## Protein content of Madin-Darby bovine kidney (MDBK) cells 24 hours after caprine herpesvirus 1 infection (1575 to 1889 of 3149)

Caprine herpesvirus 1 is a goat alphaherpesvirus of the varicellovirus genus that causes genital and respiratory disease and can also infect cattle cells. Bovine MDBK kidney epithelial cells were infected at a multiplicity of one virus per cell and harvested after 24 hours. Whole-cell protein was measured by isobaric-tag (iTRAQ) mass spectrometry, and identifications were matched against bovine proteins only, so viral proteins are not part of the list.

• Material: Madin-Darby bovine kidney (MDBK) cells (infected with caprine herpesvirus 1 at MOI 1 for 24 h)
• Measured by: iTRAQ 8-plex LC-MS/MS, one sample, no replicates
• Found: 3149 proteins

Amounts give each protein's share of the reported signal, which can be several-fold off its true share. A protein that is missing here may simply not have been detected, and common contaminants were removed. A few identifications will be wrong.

• SEC63 SEC63 homolog, protein translocation regulator  0.013%
• PRCC Papillary Renal Cell carcinoma (Translocation-associated)  0.013%
• RASAL1 RAS protein activator like 1  0.013%
• CISD1 CDGSH iron-sulfur domain-containing protein 1  0.013%
• DAP Death-associated protein 1  0.013%
• PITRM1 Pitrilysin metallopeptidase 1  0.013%
• SPTLC1 Serine palmitoyltransferase 1  0.013%
• SHMT1 Serine hydroxymethyltransferase  0.013%
• CHMP4A Charged multivesicular body protein 4a  0.013%
• DHRS1 Dehydrogenase/reductase (SDR family) member 1  0.013%
• MICALL2 MICALL2 protein  0.013%
• RBM17 RBM17 protein  0.013%
• UFC1 Ubiquitin-fold modifier-conjugating enzyme 1  0.013%
• ABCF3 ABCF3 protein  0.013%
• APEH Acylamino-acid-releasing enzyme  0.013%
• DDX10 RNA helicase  0.013%
• NDUFB10 NADH dehydrogenase [ubiquinone] 1 beta subcomplex subunit 10  0.013%
• NDUFA7 NADH dehydrogenase [ubiquinone] 1 alpha subcomplex subunit 7  0.013%
• LOC100300167 Uncharacterized protein  0.013%
• CMAS N-acylneuraminate cytidylyltransferase  0.013%
• ZW10 Centromere/kinetochore protein zw10  0.013%
• ZC3H18 Zinc finger CCCH-type containing 18  0.013%
• TBCE Tubulin-specific chaperone E  0.013%
• TBK1 TANK binding kinase 1  0.013%
• BCL2L14 Apoptosis facilitator Bcl-2-like protein 14  0.013%
• PPP4R1 Protein phosphatase 4 regulatory subunit 1  0.013%
• FAM98B Family with sequence similarity 98 member B  0.013%
• GRHPR Glyoxylate and hydroxypyruvate reductase  0.013%
• TRMT112 Multifunctional methyltransferase subunit TRM112-like protein  0.013%
• XPNPEP1 Xaa-Pro aminopeptidase 1  0.013%
• BAIAP2 Brain-specific angiogenesis inhibitor 1-associated protein 2  0.013%
• FTSJ3 pre-rRNA processing protein FTSJ3  0.013%
• RAB1A RAB1A, member RAS oncogene family  0.013%
• PSMG3 Proteasome assembly chaperone 3  0.013%
• NVL Nuclear VCP-like  0.013%
• SNRPD1 Small nuclear ribonucleoprotein Sm D1  0.013%
• DSTN Destrin  0.013%
• BCCIP BRCA2 and CDKN1A-interacting protein  0.013%
• CSNK1A1 Casein kinase I isoform alpha  0.013%
• ALDH4A1 Delta-1-pyrroline-5-carboxylate dehydrogenase, mitochondrial  0.013%
• OTUB1 Ubiquitin thioesterase  0.013%
• HSPA1L Heat shock 70 kDa protein 1-like  0.013%
• NIPSNAP2 Glioblastoma amplified sequence  0.013%
• MRI1 Methylthioribose-1-phosphate isomerase  0.013%
• DNAJC2 DnaJ homolog subfamily C member 2  0.013%
• AACS Acetoacetyl-CoA synthetase  0.013%
• RNASEH2C Ribonuclease H2 subunit C  0.013%
• NOL11 Nucleolar protein 11  0.013%
• MORC2 MORC family CW-type zinc finger 2  0.013%
• SRSF3 Serine/arginine-rich splicing factor 3  0.013%
• AP2S1 AP-2 complex subunit sigma  0.013%
• CGN Cingulin  0.013%
• GOLGA2 Golgin subfamily A member 2  0.013%
• SCYL2 SCYL2 protein  0.013%
• PDS5A PDS5 cohesin associated factor A  0.013%
• IFIT3 Interferon-induced protein with tetratricopeptide repeats 3  0.013%
• USP8 Ubiquitin specific peptidase 8  0.013%
• ACADS Short-chain-specific acyl-CoA dehydrogenase, mitochondrial  0.013%
• PYM1 Partner of Y14 and mago  0.013%
• PTRH2 Peptidyl-tRNA hydrolase 2, mitochondrial  0.013%
• LBR LBR protein  0.013%
• CRKL CRK like proto-oncogene, adaptor protein  0.013%
• GFM1 Elongation factor G, mitochondrial  0.013%
• NAE1 NEDD8-activating enzyme E1 regulatory subunit  0.013%
• PLS1 Plastin-1  0.013%
• NDRG3 Protein NDRG3  0.013%
• YWHAH 14-3-3 protein eta  0.013%
• ELAC2 ElaC ribonuclease Z 2  0.013%
• RBPMS RNA binding protein with multiple splicing  0.012%
• ACTR1A ARP1 actin related protein 1 homolog A  0.012%
• RFC4 Replication factor C (Activator 1) 4, 37kDa  0.012%
• RPS15 Small ribosomal subunit protein uS19  0.012%
• LRRFIP2 Leucine-rich repeat flightless-interacting protein 2  0.012%
• GABARAPL2 Gamma-aminobutyric acid receptor-associated protein-like 2  0.012%
• TRIM5 TRIM  0.012%
• RNF114 E3 ubiquitin-protein ligase RNF114  0.012%
• COPS5 COP9 signalosome subunit 5  0.012%
• GORASP2 Golgi reassembly stacking protein 2  0.012%
• ALDH16A1 Aldehyde dehydrogenase family 16 member A1  0.012%
• IDH3B Isocitrate dehydrogenase [NAD] subunit beta, mitochondrial  0.012%
• SAMM50 Sorting and assembly machinery component 50 homolog  0.012%
• STXBP2 Syntaxin binding protein 2  0.012%
• WDR75 WDR75 protein  0.012%
• SMU1 WD40 repeat-containing protein SMU1  0.012%
• MYEF2 MYEF2 protein  0.012%
• PHLDB2 Pleckstrin homology like domain family B member 2  0.012%
• RBFOX2 RNA binding protein fox-1 homolog  0.012%
• HDAC2 Histone deacetylase  0.012%
• PARP9 Poly (ADP-ribose) polymerase family, member 9  0.012%
• UHRF1 E3 ubiquitin-protein ligase UHRF1  0.012%
• DAZAP1 DAZ associated protein 1  0.012%
• U2AF1 Splicing factor U2AF 35 kDa subunit  0.012%
• LYPLA2 Lysophospholipase II  0.012%
• ITSN1 Intersectin 1  0.012%
• KIAA1217 KIAA1217  0.012%
• CASP8 Caspase 8  0.012%
• ITGA1 Integrin subunit alpha 1  0.012%
• GSS Glutathione synthetase  0.012%
• PDHB Pyruvate dehydrogenase E1 component subunit beta, mitochondrial  0.012%
• NAMPT Nicotinamide phosphoribosyltransferase  0.012%
• GOLIM4 Golgi integral membrane protein 4  0.012%
• NT5C3B 5'-nucleotidase  0.012%
• bubp43 Putative ubiquitin-specific protease  0.012%
• PPWD1 Peptidylprolyl isomerase domain and WD repeat-containing protein 1  0.012%
• UBE2M NEDD8-conjugating enzyme Ubc12  0.012%
• VPS26A Vacuolar protein sorting-associated protein 26A  0.012%
• MYLK Myosin light chain kinase, smooth muscle  0.012%
• EPS8L2 EPS8 like 2  0.012%
• CALB1 Calbindin  0.012%
• RBM45 RBM45 protein  0.012%
• NOP14 NOP14 nucleolar protein  0.012%
• GNG2 Guanine nucleotide-binding protein G(I)/G(S)/G(O) subunit gamma-2  0.012%
• PFDN4 Prefoldin subunit 4  0.012%
• IFIT2 Interferon induced protein with tetratricopeptide repeats 2  0.012%
• CHMP5 Charged multivesicular body protein 5  0.012%
• VRK1 Serine/threonine-protein kinase VRK1  0.012%
• LOC107132247 Ubiquitin-like protein 5  0.012%
• ERO1A ERO1-like protein alpha  0.012%
• TIAL1 TIA1 cytotoxic granule associated RNA binding protein like 1  0.012%
• TXNL1 Thioredoxin like 1  0.012%
• SNX12 SNX12 protein  0.012%
• KLC1 KLC1 protein  0.012%
• ANXA7 Annexin A7  0.012%
• RAB21 Ras-related protein Rab-21  0.012%
• PARD3 Par-3 family cell polarity regulator  0.012%
• MRPL13 Large ribosomal subunit protein uL13m  0.012%
• STAT5A Signal transducer and activator of transcription  0.012%
• VAMP8 Vesicle-associated membrane protein 8  0.012%
• PTPN11 Tyrosine-protein phosphatase non-receptor type  0.012%
• KIF4A Chromosome-associated kinesin KIF4A  0.012%
• NDUFA13 NADH dehydrogenase [ubiquinone] 1 alpha subcomplex subunit 13  0.012%
• ARMC10 Armadillo repeat containing 10  0.012%
• DAPK3 DAPK3 protein  0.012%
• WDR46 WD repeat domain 46  0.012%
• PUDP Haloacid dehalogenase-like hydrolase domain containing 1A  0.012%
• GRWD1 Glutamate-rich WD repeat-containing protein 1  0.012%
• JPT2 Jupiter microtubule associated homolog 2  0.012%
• FGD3 FGD1 family, member 3  0.012%
• DARS1 Aspartate--tRNA ligase, cytoplasmic  0.012%
• DNAJC10 DnaJ homolog subfamily C member 10  0.012%
• CHMP2A Charged multivesicular body protein 2A  0.012%
• MOB1B MOB kinase activator 1B  0.012%
• NPC1 NPC intracellular cholesterol transporter 1  0.012%
• RAB8A Ras-related protein Rab-8A  0.012%
• MID1 Midline 1  0.012%
• Tom22 Translocase of outer mitochondrial membrane 22  0.012%
• ZFP36L2 Zinc finger protein 36, C3H1 type-like 2  0.012%
• GUSB Beta-glucuronidase  0.012%
• TIMM8B Mitochondrial import inner membrane translocase subunit Tim8 B  0.012%
• CD2BP2 CD2 cytoplasmic tail binding protein 2  0.012%
• HNRNPF Heterogeneous nuclear ribonucleoprotein F  0.012%
• ARHGDIB Rho GDP-dissociation inhibitor 2  0.012%
• YWHAQ Tyrosine 3-monooxygenase/tryptophan 5-monooxygenase activation protein, theta polypeptide  0.011%
• WASHC1 WASH complex subunit 1  0.011%
• MARK2 Non-specific serine/threonine protein kinase  0.011%
• RACGAP1 Rac GTPase activating protein 1  0.011%
• LPP LIM domain containing preferred translocation partner in lipoma  0.011%
• ATL3 ATL3 protein  0.011%
• HMBS Porphobilinogen deaminase  0.011%
• GATAD2A GATA zinc finger domain containing 2A  0.011%
• CPT1A Carnitine palmitoyltransferase 1A  0.011%
• COMT Catechol O-methyltransferase  0.011%
• UBE4B UBE4B protein  0.011%
• PPP1R7 Protein phosphatase 1 regulatory subunit 7  0.011%
• EPM2AIP1 EPM2A interacting protein 1  0.011%
• KIAA0930 KIAA0930  0.011%
• GLIPR2 GLI pathogenesis-related 2  0.011%
• POLD1 DNA polymerase delta catalytic subunit  0.011%
• CPSF3 Cleavage and polyadenylation specificity factor subunit 3  0.011%
• SORBS2 Sorbin and SH3 domain containing 2  0.011%
• SLC3A2 SLC3A2 protein  0.011%
• XPO7 Exportin 7  0.011%
• EIF6 Eukaryotic translation initiation factor 6  0.011%
• TGOLN2 TGOLN2 protein  0.011%
• CASP3 Caspase-3  0.011%
• CRAT Carnitine O-acetyltransferase  0.011%
• DCPS DCPS protein  0.011%
• PSMF1 Proteasome inhibitor PI31 subunit  0.011%
• ROCK1 Rho-associated protein kinase  0.011%
• ALDH6A1 Methylmalonate-semialdehyde dehydrogenase [acylating], mitochondrial  0.011%
• DCTN6 Dynactin subunit 6  0.011%
• NDUFS5 NADH dehydrogenase [ubiquinone] iron-sulfur protein 5  0.011%
• JPT1 Jupiter microtubule associated homolog 1  0.011%
• CLPX Caseinolytic mitochondrial matrix peptidase chaperone subunit  0.011%
• CCDC50 Coiled-coil domain containing 50  0.011%
• SESTD1 SEC14 domain and spectrin repeat-containing protein 1  0.011%
• MAP4K4 Mitogen-activated protein kinase kinase kinase kinase 4  0.011%
• MRPL43 Large ribosomal subunit protein mL43  0.011%
• GADD45GIP1 Large ribosomal subunit protein mL64  0.011%
• CSTF2T Cleavage stimulation factor subunit 2 tau variant  0.011%
• DFFA DNA fragmentation factor subunit alpha  0.011%
• ACAA1 Acetyl-CoA acyltransferase 1  0.011%
• SH3GLB1 Endophilin-B1  0.011%
• PRPSAP1 Phosphoribosyl pyrophosphate synthase-associated protein 1  0.011%
• DYNC1LI1 Dynein cytoplasmic 1 light intermediate chain 1  0.011%
• ASAH1 Acid ceramidase  0.011%
• PNKP Polynucleotide kinase 3'-phosphatase  0.011%
• NXN Nucleoredoxin  0.011%
• MICALL1 MICAL-like protein 1  0.011%
• LZIC LZIC protein  0.011%
• AP3S2 Adaptor-related protein complex 3, sigma 2 subunit  0.011%
• SPC24 Kinetochore protein Spc24  0.011%
• ABHD11 sn-1-specific diacylglycerol lipase ABHD11  0.011%
• PRRX1 Paired related homeobox 1  0.011%
• PFDN6 Prefoldin subunit 6  0.011%
• IPO9 Importin 9  0.011%
• CMPK2 Cytidine/uridine monophosphate kinase 2  0.011%
• DAG1 Dystroglycan  0.011%
• CHORDC1 Cysteine and histidine-rich domain-containing protein 1  0.011%
• HOOK3 Protein Hook homolog 3  0.011%
• BMS1 BMS1, ribosome biogenesis factor  0.011%
• DCTN4 Dynactin subunit 4  0.011%
• H1-0 Histone H1.0  0.011%
• DNAJC3 DnaJ homolog subfamily C member 3  0.011%
• EXOC1 Exocyst complex component 1  0.011%
• PPP1R13L Protein phosphatase 1 regulatory subunit 13 like  0.011%
• CENPV Centromere protein V  0.011%
• GNA11 Guanine nucleotide-binding protein subunit alpha-11  0.011%
• NSDHL Sterol-4-alpha-carboxylate 3-dehydrogenase, decarboxylating  0.011%
• TSR1 TSR1, ribosome maturation factor  0.011%
• ENY2 Transcription and mRNA export factor ENY2  0.011%
• NAXD ATP-dependent (S)-NAD(P)H-hydrate dehydratase  0.01%
• UBE2S Ubiquitin-conjugating enzyme E2 S  0.01%
• PURB Purine rich element binding protein B  0.01%
• SPTLC2 SPTLC2 protein  0.01%
• GBF1 Golgi brefeldin A resistant guanine nucleotide exchange factor 1  0.01%
• EXOC3 Exocyst complex component 3  0.01%
• CCDC43 CCDC43 protein  0.01%
• ZC3H7A ZC3H7A protein  0.01%
• LSM3 U6 snRNA-associated Sm-like protein LSm3  0.01%
• PDXP Pyridoxal phosphate phosphatase  0.01%
• DDX42 DEAD-box helicase 42  0.01%
• ADPRHL2 Poly(ADP-ribose) glycohydrolase ARH3  0.01%
• NCBP1 Nuclear cap binding protein subunit 1  0.01%
• SNX5 Sorting nexin-5  0.01%
• RPL37A Large ribosomal subunit protein eL43  0.01%
• RAB14 RAB14 protein  0.01%
• SQRDL SQRDL protein  0.01%
• XPO6 Exportin 6  0.01%
• IWS1 IWS1, SUPT6H interacting protein  0.01%
• ATF1 Cyclic AMP-dependent transcription factor ATF-1  0.01%
• UBE2D2 Ubiquitin-conjugating enzyme E2 D2  0.01%
• RBBP7 Histone-binding protein RBBP7  0.01%
• GPX7 Glutathione peroxidase 7  0.01%
• FBLIM1 Filamin-binding LIM protein 1  0.01%
• ADFP Perilipin  0.01%
• PKP2 PKP2 protein  0.01%
• FIS1 Mitochondrial fission 1 protein  0.01%
• RMDN1 Regulator of microtubule dynamics protein 1  0.01%
• RBM28 RNA binding motif protein 28  0.01%
• WDR77 Methylosome protein 50  0.01%
• ARGLU1 Arginine and glutamate-rich protein 1  0.01%
• PXN Paxillin  0.01%
• NDUFB11 NADH dehydrogenase [ubiquinone] 1 beta subcomplex subunit 11, mitochondrial  0.01%
• AAMP Angio-associated migratory cell protein  0.01%
• NXF1 Nuclear RNA export factor 1  0.01%
• ARFGAP2 ADP-ribosylation factor GTPase-activating protein 2  0.01%
• MON2 MON2 homolog, regulator of endosome-to-Golgi trafficking  0.01%
• FHL1 Four and a half LIM domains 1  0.01%
• FYCO1 FYVE and coiled-coil domain containing 1  0.01%
• TARDBP TAR DNA binding protein  0.01%
• PUM3 KIAA0020 protein  0.01%
• E1BMX8 Uncharacterized protein  0.01%
• SLC25A22 Mitochondrial glutamate carrier 1  0.01%
• FAF1 Fas (TNFRSF6) associated factor 1  0.0099%
• SRPRB SRP receptor beta subunit  0.0099%
• HAGH Hydroxyacylglutathione hydrolase, mitochondrial  0.0099%
• CDK9 Cyclin-dependent kinase 9  0.0099%
• EIF1AD Probable RNA-binding protein EIF1AD  0.0099%
• CUTA Protein CutA  0.0099%
• DDRGK1 DDRGK domain-containing protein 1  0.0098%
• MAP1S Microtubule-associated protein 1S  0.0098%
• LMCD1 LIM and cysteine-rich domains protein 1  0.0098%
• USP10 Ubiquitin carboxyl-terminal hydrolase 10  0.0098%
• PPP4C Serine/threonine-protein phosphatase 4 catalytic subunit  0.0098%
• PPP2R1B Protein phosphatase 2 (Formerly 2A), regulatory subunit A (PR 65), beta isoform-like  0.0098%
• SUPT6H Transcription elongation factor spt6  0.0098%
• TMED4 TMED4 protein  0.0098%
• L1CAM L1 cell adhesion molecule  0.0098%
• CHP1 Calcineurin B homologous protein 1  0.0098%
• SPCS2 Signal peptidase complex subunit 2  0.0098%
• MAGT1 Magnesium transporter 1  0.0097%
• RRP1B Ribosomal RNA processing 1B  0.0097%
• ATAD1 ATPase family AAA domain-containing protein 1  0.0097%
• STX6 STX6 protein  0.0097%
• PPP1R8 Nuclear inhibitor of protein phosphatase 1  0.0097%
• ABCA3 ATP binding cassette subfamily A member 3  0.0097%
• LOC515333 ATP binding cassette subfamily C member 4  0.0097%
• ATXN10 Ataxin-10  0.0097%
• CBX3 CBX3 protein  0.0097%
• TRIP12 E3 ubiquitin-protein ligase TRIP12  0.0097%
• SCCPDH Saccharopine dehydrogenase-like oxidoreductase  0.0097%
• EIF2B5 Eukaryotic translation initiation factor 2B subunit epsilon  0.0097%
• NOL10 Nucleolar protein 10  0.0097%
• USP15 Ubiquitin carboxyl-terminal hydrolase 15  0.0097%
• HNRNPUL1 HNRNPUL1 protein  0.0097%
• TOR1AIP1 Torsin-1A-interacting protein 1  0.0097%
• MRPL46 39S ribosomal protein L46, mitochondrial  0.0097%
• FNBP1L Formin binding protein 1 like  0.0096%
• WDR6 tRNA (34-2'-O)-methyltransferase regulator WDR6  0.0096%
• GPS1 GPS1 protein  0.0096%
• UCHL5 Ubiquitin carboxyl-terminal hydrolase isozyme L5  0.0096%
• DLGAP4 DLG associated protein 4  0.0096%
• EPS8 Epidermal growth factor receptor pathway substrate 8  0.0096%
• DEGS1 Sphingolipid delta(4)-desaturase DES1  0.0096%
• MDC1 Mediator of DNA damage checkpoint 1  0.0095%
• RRP8 Ribosomal RNA processing 8  0.0095%
• YBX1 Nuclease-sensitive element-binding protein 1  0.0095%
• GALNT7 Polypeptide N-acetylgalactosaminyltransferase  0.0095%
• S100A16 Protein S100-A16  0.0095%
• FCHO2 FCH domain only 2  0.0095%
• MICAL3 [F-actin]-monooxygenase MICAL3  0.0095%
• CORO2A Coronin-2A  0.0095%
• EIF2B4 Translation initiation factor eIF-2B subunit delta  0.0095%
• NDUFA12 NADH dehydrogenase [ubiquinone] 1 alpha subcomplex subunit 12  0.0095%